yaaK, Nucleoid-associated protein YaaK in Bacillus subtilis

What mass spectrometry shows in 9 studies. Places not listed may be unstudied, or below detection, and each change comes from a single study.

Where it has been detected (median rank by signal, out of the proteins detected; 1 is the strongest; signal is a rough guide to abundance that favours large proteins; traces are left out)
  pellicle biofilm: no. 400 of 2500 (1 study)
  cultured cells: no. 340 of 1700 (6 studies, 140 to 510)
  spores: no. 540 of 1300 (1 study)

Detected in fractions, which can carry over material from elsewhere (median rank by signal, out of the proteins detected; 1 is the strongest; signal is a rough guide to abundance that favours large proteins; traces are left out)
  cultured cells, soluble fraction: no. 320 of 1700 (1 study)
  cultured cells, cytosol: no. 260 of 1100 (1 study)

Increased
  75 g/L surfactin (10 min) vs untreated, in Bacillus subtilis strain 168 (KM0) cells grown in mineral salt medium: 1.5× (n=3)
  3% ethanol (60 min) vs untreated, in Bacillus subtilis PY79 wild-type cells: 1.6× (n=3)
  3% ethanol (60 min) vs untreated, in stressosome deletion strain, in Bacillus subtilis PY79 cells with clean deletion of rsbRA-rsbS and all other stressosome components: 2.3× (n=3)
  3% ethanol (60 min) vs untreated, in rsbRA/rsbS stop-codon strain, in Bacillus subtilis PY79 cells with stop codons in rsbRA and rsbS and deletion of other stressosome components: 3.7× (n=3)

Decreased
  1 mM diamide for 1 h vs untreated control, in cytosolic proteins of Bacillus subtilis 168 trp+ grown in Belitsky minimal medium: 3× (n=3)